**Staphylococcus aureus fadD, Acyl-CoA dehydrogenase FadD [A0A0H2XHZ4]**

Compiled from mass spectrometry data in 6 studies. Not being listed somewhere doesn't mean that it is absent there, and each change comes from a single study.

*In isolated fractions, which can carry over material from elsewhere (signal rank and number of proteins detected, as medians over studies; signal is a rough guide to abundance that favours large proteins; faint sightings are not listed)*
cultured cells, cell surface  rank 100 of 560 (1 study)

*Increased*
Stk1 (pknB) disruption vs control sdrE disruption, in Staphylococcus aureus USA300 JE2 transposon mutants grown overnight in Todd Hewitt broth: 1.7× (n=4)
6 µM L15 (5 h) vs DMSO, in Staphylococcus aureus USA300 Lac (JE2) cells: 6.8× (n=4)
6 h vs 3 h of growth, in cells of Staphylococcus aureus USA300 LAC grown in TSB: 16× (n=4)
16 h vs 3 h of growth, in cells of Staphylococcus aureus USA300 LAC grown in TSB: 91× (n=4)
growth on bovine serum vs growth on BHI, in Staphylococcus aureus JE2 (MRSA) cultures grown on agar: 42× (n=5)
growth in milk vs growth on BHI, in Staphylococcus aureus JE2 (MRSA) cultures grown on agar: 160× (n=5)
growth in milk vs growth on bovine serum, in Staphylococcus aureus JE2 (MRSA) cultures grown on agar: 3.8× (n=5)

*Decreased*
500 µM 2,2-dipyridyl (6 h) vs untreated, in Staphylococcus aureus USA300 LAC wild-type cells grown in TSB: 2.1× (n=3)

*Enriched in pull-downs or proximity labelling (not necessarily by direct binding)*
6 µM L15 probe vs DMSO, in Staphylococcus aureus USA300 Lac (JE2) cells, UV-irradiated, biotin-clicked and streptavidin-enriched: 2.6× (n=4)